**LSM11 – U7 snRNA-associated Sm-like protein LSm11, Homo sapiens [P83369]**

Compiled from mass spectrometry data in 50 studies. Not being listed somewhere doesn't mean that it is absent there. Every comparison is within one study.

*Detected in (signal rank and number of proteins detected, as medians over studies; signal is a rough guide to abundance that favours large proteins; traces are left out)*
iPSC-derived dopaminergic neurons [no. 2800 of 8800 (1 study)]
HT-29 cells [no. 3900 of 7500 (1 study)]
NB1 cells [no. 4100 of 6700 (1 study)]
KM12 cells [no. 4300 of 6700 (1 study)]
MEL202 R625G-DEG cells [no. 4800 of 7900 (1 study)]
K562 cells [no. 4600 of 7000 (3 studies, 4300 to 5600)]
OV81.2 cells [no. 4800 of 7200 (1 study)]
HEK293 Flp-In cells [no. 5300 of 8400 (1 study)]
D283 Med cells [no. 5600 of 9600 (1 study)]
HEK293 cells [no. 5700 of 9000 (5 studies, 4000 to 6700)]
CD4+ T cells [no. 5300 of 7700 (1 study)]
A375 cells [no. 5900 of 9000 (1 study)]
SW1463 cells [no. 5900 of 8600 (1 study)]
SW480 cells [no. 6000 of 8500 (1 study)]
prefrontal cortex [no. 6000 of 8500 (1 study)]
HEK293T cells [no. 6200 of 9000 (4 studies, 4800 to 6600)]
HAP1 cells [no. 6300 of 9000 (2 studies, 6000 to 6600)]
MDA-MB-468 cells [no. 6900 of 11000 (1 study)]
HCT116 cells [no. 7500 of 11000 (1 study)]

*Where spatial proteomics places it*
nucleus [NCI-H1568 cells, NCI-H1975 cells, NCI-H727 cells, Flp-In 293 cells]
high-density nucleosol, including ribosome [HCC827 cells, MCF7 cells, NCI-H322 cells]

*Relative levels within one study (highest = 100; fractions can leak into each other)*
MDA-MB-157 cells 100, SUM149PT cells 78, MCF7 cells 78, CAL-51 cells 73, down to HCC38 cells 47
DND-41 cells 100, HPB-ALL cells 90, MOLT-16 cells 76, Jurkat cells 76, down to MOLT-13 cells 27

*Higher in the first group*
adrenocortical tumour vs normal adrenal tissue, in adrenal gland tissue from children: 1.5x (n=32)
EBV infection (4 days) vs uninfected, in primary B cells isolated from human peripheral blood and cultured: 1.5x (n=3)
day 14 of neuronal induction vs undifferentiated iPSCs, in human iPSC-derived cells carrying doxycycline-inducible NGN2, cultured feeder-free: 1.8x (n=3)
day 21 of neuronal differentiation vs undifferentiated iPSCs, in human KOLF2.1J iPSCs differentiated into neurons in culture: 2.1x (n=5)
day 28 of neuronal differentiation vs undifferentiated iPSCs, in human KOLF2.1J iPSCs differentiated into neurons in culture: 2.8x (n=5)
chronic BRAF-inhibitor resistant vs parental, both DMSO-treated, in human K029A melanoma cells: 1.8x (n=3)
EZH2 inhibitor vs DMSO, in human OCI-Ly18 diffuse large B cell lymphoma cells: 1.6x (n=4)
CTCF degradation by IAA (24 h) vs untreated, in human SEM B-cell acute lymphoblastic leukemia cells carrying an auxin-inducible degron on CTCF: 1.5x (n=3)
CTCF degradation by IAA (48 h) vs untreated, in human SEM B-cell acute lymphoblastic leukemia cells carrying an auxin-inducible degron on CTCF: 1.9x (n=3)

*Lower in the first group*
influenza A virus infection (18 h) vs mock, in human A549 cells: quantified only in mock (n=3)
chronic heat stress 39 °C for 4 days vs 37 °C, wild type, in human HEK293T cells: 2.6x (n=3)
chronic heat stress 39 °C for 4 days vs 37 °C, Hsp90α knockout, in human HEK293T cells: 1.6x (n=3)
HSV-1 (MOI 0.1, 5 days) vs mock infection, in human iPSC-derived (KOLF2.1J) neurons differentiated for 21 days: 2.5x (n=3)
E14 (1 µM, 18 h) vs DMSO, in human MM.1S multiple myeloma cells: 1.5x (n=4)
day 8 vs day 0 of neuronal induction, 2D culture, in human ReNcell neural stem cells differentiated into neurons: 1.8x (n=2)
day 18 vs day 0 of neuronal induction, 3D culture, in human ReNcell neural stem cells differentiated into neurons: 1.6x (n=2)

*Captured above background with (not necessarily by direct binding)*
AMANZI G RNA pull-down vs sense control RNA pull-down, in RNA pull-downs from nuclear extract of human cultured cells: quantified only in AMANZI G (n=3)
K1 anti-dsRNA antibody pull-down vs control, after RNase T1 treatment, in anti-dsRNA antibody pull-downs from RNase T1-treated human HEK293T cell lysate: 8.4x (n=4)
cZNF292 circRNA probe pull-down vs control probe pull-down, in 2'O-Me RNA antisense affinity purifications from human umbilical vein endothelial cells (HUVEC) lysates: 7.3x (n=8)

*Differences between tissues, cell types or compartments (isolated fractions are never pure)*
hiPS cells vs HEK293 cells, both carrying inducible KRAB-dCas9, in Homo sapiens: 16x lower (n=3)

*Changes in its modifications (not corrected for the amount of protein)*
S15 phosphorylation (P83369): activation for 18 h vs unstimulated, in human Jurkat T cells: 1.7x lower (n=3)
S21 phosphorylation (P83369): MRTX1257 (72 h) vs DMSO, in human NCI-H358 lung cancer cells: 1.3x lower (n=4)
S21 phosphorylation (P83369): activation for 15 min vs unstimulated, in human Jurkat T cells: 3x lower (n=3)
S21 phosphorylation (P83369): DYRK1B-SFB overexpression (doxycycline, 36 h) vs DYRK1B control line, in human RPE1 epithelial cells: 1.4x lower (n=2)
S21 phosphorylation (P83369): 4 days vs 0 min of differentiation, in human pluripotent stem cells differentiating into cerebral organoids: 1.4x higher (n=4)